Proteins in conditioned medium of mouse primary inguinal white adipocytes (rows 1–197 of 1183)

Preadipocytes were isolated from the inguinal white fat of mice carrying a tamoxifen-inducible adipocyte Cre and a Prdm16 allele that the Cre can delete. The cells were treated with 4-hydroxytamoxifen or ethanol vehicle, differentiated into adipocytes, and then kept in basal medium for 48 hours before the medium was collected. PRDM16 is a transcription factor that drives the brown and beige thermogenic program in fat cells. This page pools medium from both Prdm16-intact and Prdm16-deleted cultures.

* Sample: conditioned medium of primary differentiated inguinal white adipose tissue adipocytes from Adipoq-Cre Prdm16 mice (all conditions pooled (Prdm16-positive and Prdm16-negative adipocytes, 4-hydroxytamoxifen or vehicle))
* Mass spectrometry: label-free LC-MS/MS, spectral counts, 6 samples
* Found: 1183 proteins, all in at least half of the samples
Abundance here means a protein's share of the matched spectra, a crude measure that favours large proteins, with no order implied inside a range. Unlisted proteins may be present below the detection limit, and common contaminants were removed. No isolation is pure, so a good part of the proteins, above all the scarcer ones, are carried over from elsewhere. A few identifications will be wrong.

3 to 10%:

| gene name | accession | usual location |
| --- | --- | --- |
| Fn1 | P11276 | secreted and extracellular space |

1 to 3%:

| gene | accession | usual location |
| --- | --- | --- |
| C3 | P01027 | secreted and cell surface |
| Col1a1 | P11087 | secreted and extracellular space |
| Col1a2 | Q01149 | secreted and extracellular space |
| Col3a1 | Q3UH72 |  |
| Col5a2 | Q3U962 | secreted and extracellular space |
| Col6a3 | E9PWQ3 |  |
| Fasn | P19096 | cytoplasm and melanosome |
| Fbln2 | P37889 | secreted and extracellular space |
| Fbn1 | Q61554 | secreted and extracellular space |
| Hspg2 | E9PZ16 |  |
| Psap | Q3TXP9 |  |

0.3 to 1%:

| gene name | protein id | usual location |
| --- | --- | --- |
| Acaca | Q5SWU9 | cytoplasm and cytosol |
| Acly | Q91V92 | cytoplasm and cytosol |
| Actb | Q3UGS0 |  |
| Actn4 | P57780 | nucleus and cytoplasm |
| Aebp1 | Q640N1 | secreted and cytoplasm |
| Ahnak | E9Q616 |  |
| Aldoa | P05064 | cytoplasm and myofibril |
| Apoe | P08226 | secreted and extracellular space |
| Bgn | P28653 | secreted and extracellular space |
| C1s1 | E9Q6C2 |  |
| C4b | P01029 | secreted and cell surface |
| Ca3 | P16015 | cytoplasm |
| Cltc | Q68FD5 | cytoplasmic vesicle membrane and membrane |
| Col12a1 | Q60847 | secreted and extracellular space |
| Col4a1 | P02463 | secreted and extracellular space |
| Col4a2 | P08122 | secreted and extracellular space |
| Col5a1 | O88207 | secreted and extracellular space |
| Col6a1 | Q04857 | secreted and extracellular space |
| Col6a2 | Q02788 | secreted and extracellular space |
| Ctsb | P10605 | lysosome and melanosome |
| Ctsd | Q3U7I9 |  |
| Dcn | P28654 | secreted and extracellular space |
| Ecm1 | Q61508 | secreted and extracellular space |
| Eef2 | P58252 | cytoplasm and nucleus |
| Efemp1 | Q8BPB5 | secreted and extracellular space |
| Fabp4 | P04117 | cytoplasm and nucleus |
| Flna | Q8BTM8 | cytoplasm and cell cortex |
| Fstl1 | Q62356 | secreted |
| Gpd1 | P13707 | cytoplasm |
| Grn | P28798 | secreted and lysosome |
| Gsn | Q6PAC1 |  |
| Hsp90ab1 | P11499 | cytoplasm and melanosome |
| Hsp90b1 | P08113 | endoplasmic reticulum and sarcoplasmic reticulum lumen |
| Hspa5 | P20029 | endoplasmic reticulum and melanosome |
| Hspa8 | P63017 | cytoplasm and melanosome |
| Lama2 | Q60675 | secreted and extracellular space |
| Lama4 | P97927 | secreted and extracellular space |
| Lamb1 | P02469 | secreted and extracellular space |
| Lamc1 | F8VQJ3 |  |
| Lcp1 | Q61233 | cytoplasm and cytoskeleton |
| Ldha | P06151 | cytoplasm |
| Lmna | P48678 | nucleus and nucleoplasm |
| Man2b1 | O09159 | lysosome |
| Mdh2 | P08249 | mitochondrion |
| Me1 | P06801 | cytoplasm |
| Mmp2 | P33434 | secreted and extracellular space |
| Mmp3 | P28862 | secreted and extracellular space |
| Msn | P26041 | cell membrane and cytoplasm |
| Nid1 | P10493 | secreted and extracellular space |
| Nucb1 | Q02819 | Golgi and cytoplasm |
| P4hb | P09103 | endoplasmic reticulum and melanosome |
| Pcolce | Q61398 | secreted |
| Pdia3 | P27773 | endoplasmic reticulum and melanosome |
| Pkm | P52480 | cytoplasm and nucleus |
| Plec | Q9QXS1 | cytoplasm and cytoskeleton |
| Pltp | P55065 | secreted and nucleus |
| Postn | Q62009 | Golgi and secreted |
| Serpinf1 | P97298 | secreted and melanosome |
| Svep1 | A2AVA0 | secreted and nucleus |
| Tcn2 | O88968 | secreted |
| Thbs2 | Q03350 |  |
| Tkt | P40142 |  |
| Tnc | Q80YX1 | secreted and extracellular space |
| Tnxb | A0A5F8MPH8 |  |
| Vcl | Q64727 | cell membrane and cell junction |
| Vcp | Q01853 | cytoplasm and cytosol |
| Vim | Q3TWV0 |  |

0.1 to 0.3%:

| gene | protein id | usual location |
| --- | --- | --- |
| Ace | P09470 | cell membrane and cytoplasm |
| Actn1 | Q7TPR4 | cytoplasm and cytoskeleton |
| Adamts2 | Q8C9W3 | secreted and extracellular space |
| Ahnak2 | A0A7N9VR94 |  |
| Akr1a1 | Q3UJW9 |  |
| Aldh1a7 | O35945 | cytoplasm |
| App | A0A2I3BPT1 |  |
| Asah1 | Q9WV54 | lysosome and secreted |
| Atp5f1b | P56480 | mitochondrion |
| Bmp1 | P98063 | Golgi and secreted |
| C1qc | Q02105 | secreted and cell surface |
| C1ra | Q8CG16 | secreted and cell surface |
| Calr | B2MWM9 |  |
| Cd5l | Q9QWK4 | secreted and cytoplasm |
| Cfh | P06909 | secreted |
| Cfp | P11680 | secreted |
| Col15a1 | O35206 | secreted and extracellular space |
| Col5a3 | Q9JLI2 |  |
| Cst3 | Q9EPX9 |  |
| Ctsa | P16675 | lysosome |
| Ctsl | P06797 | lysosome and apical cell membrane |
| Ctsz | Q9WUU7 | lysosome |
| Dld | O08749 | mitochondrion and nucleus |
| Eef1a1 | P10126 | cytoplasm and nucleus |
| Efemp2 | Q9WVJ9 | secreted and extracellular space |
| Emilin2 | Q3TCC1 |  |
| Eno1 | P17182 | cytoplasm and cell membrane |
| Fabp5 | Q05816 | cytoplasm and nucleus |
| Fbln1 | Q08879 | secreted and extracellular space |
| Fkbp10 | Q61576 | endoplasmic reticulum |
| Flnb | Q80X90 | cytoplasm and cell cortex |
| Gapdh | P16858 | cytoplasm and cytosol |
| Gas6 | Q61592 | secreted |
| Gda | Q3U0C4 |  |
| Gdi2 | Q61598 | cytoplasm and membrane |
| Gm20547 | B8JJN0 |  |
| Gns | Q8BFR4 | lysosome |
| Gpi | P06745 | cytoplasm and secreted |
| Gusb | P12265 | lysosome and endoplasmic reticulum |
| Hexa | P29416 | lysosome |
| Hnrnpa2b1 | A0ABA7IW04 |  |
| Hnrnpk | P61979 | cytoplasm and nucleus |
| Hsp90aa1 | P07901 | nucleus and cytoplasm |
| Hspd1 | P63038 | mitochondrion |
| Htra1 | Q9R118 | cell membrane and secreted |
| Idh1 | O88844 | cytoplasm and cytosol |
| Igfbp4 | P47879 | secreted |
| Igfbp6 | P47880 | secreted |
| Igfbp7 | Q61581 | secreted |
| Lamb2 | Q61292 | secreted and extracellular space |
| Lbp | Q61805 | secreted and cytoplasmic granule membrane |
| Ldhb | A0A6I8MX27 |  |
| Lgals1 | P16045 | secreted and extracellular space |
| Lgals3bp | Q07797 | secreted and extracellular space |
| Lgmn | O89017 | lysosome |
| Lox | P28301 | secreted and extracellular space |
| Loxl1 | A0A0R4J0Q4 |  |
| Lpl | P11152 | cell membrane and secreted |
| Lrp1 | Q91ZX7 | cell membrane and membrane |
| Lum | P51885 | secreted and extracellular space |
| Lyz2 | P08905 | secreted |
| Man2a1 | P27046 | Golgi |
| Map4 | P27546 | cytoplasm and cytoskeleton |
| Marcks | P26645 | cell membrane and cytoplasm |
| Mdh1 | P14152 | cytoplasm and cytosol |
| Mrc1 | Q61830 | endosome membrane and cell membrane |
| Myh9 | Q8VDD5 | cytoplasm and cytoskeleton |
| Naglu | O54752 |  |
| Nme1nme2 | E9PZF0 |  |
| Ogn | Q62000 | secreted and extracellular space |
| Pdia4 | P08003 | endoplasmic reticulum and melanosome |
| Pdia6 | Q3TJL8 |  |
| Pfn1 | P62962 | cytoplasm and cytoskeleton |
| Pgam1 | Q9DBJ1 |  |
| Pgd | Q9DCD0 | cytoplasm |
| Pgk1 | P09411 | cytoplasm and cytosol |
| Pgm1 | Q9D0F9 | cytoplasm |
| Pla1a | Q8VI78 | secreted |
| Plod1 | Q9R0E2 | rough endoplasmic reticulum membrane |
| Pls3 | Q3UJG9 |  |
| Ppia | Q3UAJ1 |  |
| Ppib | P24369 | endoplasmic reticulum and melanosome |
| Prdx1 | P35700 | cytoplasm |
| Prdx2 | Q61171 | cytoplasm |
| Prdx6 | Q6GT24 |  |
| Psma1 | Q9R1P4 | cytoplasm and nucleus |
| Pxdn | Q3UQ28 | secreted and extracellular space |
| Qsox1 | Q8BND5 | Golgi and secreted |
| Rnase4 | Q5UCA9 |  |
| Scpep1 | Q920A5 | secreted |
| Serpina3n | G3X8T9 |  |
| Serpinb6 | Q60854 | cytoplasm |
| Serpine2 | Q07235 | secreted and extracellular space |
| Serping1 | P97290 | secreted |
| Serpinh1 | P19324 | endoplasmic reticulum |
| Sh3d21 | Z4YK11 |  |
| Sod1 | P08228 | cytoplasm and nucleus |
| Sod3 | O09164 | secreted and extracellular space |
| Sparc | P07214 | secreted and extracellular space |
| Sptan1 | P16546 | cytoplasm and cytoskeleton |
| Sptbn1 | Q62261 | cytoplasm and cytoskeleton |
| Ssc5d | Q8BV57 | secreted and cytoplasm |
| Tagln | P37804 | cytoplasm |
| Tgfbi | P82198 | secreted and extracellular space |
| Tgfbr3 | A0A0R4J097 |  |
| Thbs1 | Q3TR40 |  |
| Timp2 | P25785 | secreted |
| Tpm3-rs7 | D3Z2H9 |  |
| Tpm4 | Q6IRU2 | cytoplasm and cytoskeleton |
| Tpp1 | O89023 | lysosome and melanosome |
| Tuba1b | P05213 | cytoplasm and cytoskeleton |
| Tubb5 | P99024 | cytoplasm and cytoskeleton |
| Ubb-ps | Q8C2K3 |  |
| Vat1 | Q62465 | cytoplasm and mitochondrion |
| Vcan | E9PYH0 |  |
| Ywhae | P62259 | nucleus and cytoplasm |
| Ywhag | P61982 | cytoplasm and cytosol |
| Ywhaz | P63101 | cytoplasm and melanosome |

Extracellular matrix proteins lead the list, including fibronectin, collagens I, III, V and VI, fibrillin-1, perlecan and laminins, along with matrix remodelling enzymes such as MMP2 and MMP3. This fits the substantial matrix output of primary cultures from the stromal vascular fraction, which can include cells that did not fully differentiate. Cytosolic lipogenic enzymes (fatty acid synthase, ATP-citrate synthase, acetyl-CoA carboxylase 1, malic enzyme) also rank high, which most likely reflects release from damaged cells or vesicles and not classical secretion. Values are each protein's share of all spectral counts, not absolute amounts. The six replicates are three cultures per treatment, each pooling three wells. All were grown from preadipocytes of the same mice, so they are not independent animals.